**Glutamate decarboxylase beta (gadB) in Escherichia coli**

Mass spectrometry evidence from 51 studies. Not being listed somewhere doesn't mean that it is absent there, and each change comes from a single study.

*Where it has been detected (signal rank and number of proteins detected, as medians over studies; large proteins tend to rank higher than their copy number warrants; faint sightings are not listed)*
  cultured cells (Escherichia coli with Eggerthella lenta) — no. 8 of 1300 (1 study)
  cultured cells (Escherichia coli with Escherichia phage hildybeyeler) — no. 43 of 2400 (1 study)
  cultured cells — no. 210 of 1700 (41 studies, middle half 100 to 600)
  biofilm (Proteus mirabilis with Escherichia coli) — no. 380 of 5300 (1 study)
  biofilm (Proteus mirabilis with Escherichia coli with Enterococcus faecalis) — no. 440 of 5700 (1 study)
  cultured cells (Escherichia coli with Escherichia virus T7) — no. 320 of 2700 (1 study)
  biofilm — no. 780 of 2100 (2 studies, 230 to 1300)

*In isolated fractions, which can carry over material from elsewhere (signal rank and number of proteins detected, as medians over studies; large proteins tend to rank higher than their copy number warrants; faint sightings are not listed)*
  cultured cells, 20S particles — no. 9 of 1100 (1 study)
  cultured cells, 30S ribosomal particles — no. 34 of 1000 (1 study)
  cultured cells, 40S particles — no. 45 of 1000 (1 study)
  cultured cells, 50S ribosomal particles — no. 81 of 860 (1 study)
  cultured cells, Tris-soluble fraction — no. 120 of 830 (1 study)
  cultured cells, OOPS interphase — no. 100 of 470 (1 study)
  cultured cells, protein aggregates — no. 240 of 2400 (1 study)
  colony biofilm, outer membrane and extracellular matrix — no. 130 of 610 (1 study)
  cultured cells, soluble high molecular weight fraction — no. 250 of 1800 (1 study)

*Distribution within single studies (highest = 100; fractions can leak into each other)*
  fractions of cultured cells: Tris-soluble fraction 100

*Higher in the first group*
  Escherichia coli cells; pta mutant vs wild type: 2.2× (n=3)
  uropathogenic Escherichia coli CFT073 cells grown in MOPS glucose minimal medium; fur deletion vs wild type, anaerobic growth: 1.8× (n=3)
  Escherichia coli K-12 MG1655 cells grown in MOPS glucose minimal medium; fur deletion vs wild type, aerobic growth: 1.5× (n=3)
  40S particles from sucrose gradients of Escherichia coli K-12 cells vs 50S ribosomal particles from sucrose gradients of Escherichia coli K-12 cells; 40S particles vs 50S particles, both in rneΔMTS strain: 2× (n=4)
  Escherichia coli K-12 DH5α cells grown in M9LB medium; early stationary phase vs exponential phase: 4.5× (n=3)
  OOPS interphase (protein-RNA adducts) from UV-cross-linked Escherichia coli K-12 DH5α cells grown in M9LB medium; early stationary phase vs exponential phase: 1.5× (n=3)
  OOPS interphase (protein-RNA adducts) from UV-cross-linked Escherichia coli cells; RNase digestion vs no RNase: 1.7× (n=4)
  Escherichia coli ATCC 25922 grown to early stationary phase in Mueller-Hinton broth; nitroxoline-resistant mutant M1 vs wild type: 20× (n=4)
  Escherichia coli ATCC 25922 grown to early stationary phase in Mueller-Hinton broth; nitroxoline-resistant mutant M7 vs wild type: 1.9× (n=4)
  human SNU-C5 colorectal cancer cells; EPEC-0 infection (2 h) vs uninfected: 4.8× (n=2)
  human SNU-C5 colorectal cancer cells; EPEC-1 infection (2 h) vs uninfected: 22× (n=2)
  human SNU-C5 colorectal cancer cells; EPEC-2 infection (2 h) vs uninfected: 12× (n=2)
  human SNU-C5 colorectal cancer cells; EPEC-1 TirAA infection (2 h) vs uninfected: 47× (n=2)

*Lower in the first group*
  Escherichia coli K-12 MG1655 cells; L31 deletion vs wild type: 2.4× (n=3)
  Escherichia coli K-12 cells; editing-deficient IleRS vs wild-type IleRS, both with clpB deletion and no added amino acid: 2.3× (n=4)
  Escherichia coli K-12 cells; editing-deficient IleRS vs wild-type IleRS, both with clpB deletion and valine added: 13× (n=4)
  Escherichia coli K-12 cells; editing-deficient IleRS vs wild-type IleRS, both with clpB deletion and norvaline added: 9× (n=4)
  Escherichia coli K-12 cells; valine added vs no addition, editing-deficient IleRS with clpB deletion: 3.6× (n=4); this study has 3 more such comparisons
  Escherichia coli K-12 MG1655 cells grown in MOPS glucose minimal medium; aerobic vs anaerobic growth, wild type: 4.2× (n=3)
  Escherichia coli K-12 cells growing in LB; 90 min outgrowth vs stationary phase (0 min): 4.5× (n=2)
  extraintestinal pathogenic Escherichia coli strain UTI89 grown in LB to mid-log phase; miaA deletion vs wild type: quantified only in wild type (n=3)
  Escherichia coli BW25113 cells grown anaerobically in LB with nitrate; tusA deletion vs wild type: 5.3× (n=3)
  Escherichia coli BW25113 cells grown anaerobically in LB with nitrate; mnmA deletion vs wild type: 75× (n=3)
  Escherichia coli K-12 MG1655 cultures in minimal medium; 0.95 mM glyphosate from start (chronic) vs vehicle control: 2.1× (n=3)
  formatotrophic engineered Escherichia coli strains carrying a mevalonate pathway plasmid, grown on formate and glucose; K4M-derived strains (cnFDH) vs K4e parent (psFDH), during mevalonate production: 9.5× (n=4)
  Escherichia coli ATCC 25922 cells grown in LB to early stationary phase; corramycin (0.125x MIC) vs DMSO: 1.7× (n=4)
  engineered formatotrophic Escherichia coli K4 strains carrying the mevalonate pathway plasmid; K4M* strain vs K4e parental strain, during mevalonate production: 3.5× (n=4)
  engineered formatotrophic Escherichia coli K4 strains carrying the mevalonate pathway plasmid; evolved K4Me1 vs K4e parental strain, during mevalonate production: 18× (n=4)
  engineered formatotrophic Escherichia coli K4 strains carrying the mevalonate pathway plasmid; evolved K4Me2 vs K4e parental strain, during mevalonate production: 13× (n=4)
  engineered formatotrophic Escherichia coli K4 strains; K4M* strain vs K4e parental strain: 5.8× (n=3); this study has 2 more such comparisons

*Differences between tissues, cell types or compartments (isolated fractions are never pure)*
  Escherichia coli K-12 MG1655 cells grown in LB to early stationary phase; Tris/Triton X-100-soluble fraction vs Tris-soluble fraction: quantified only in Tris-soluble (n=3)
  Escherichia coli cultured cells; outer membrane vesicles vs parent whole bacteria: 12× lower (n=3)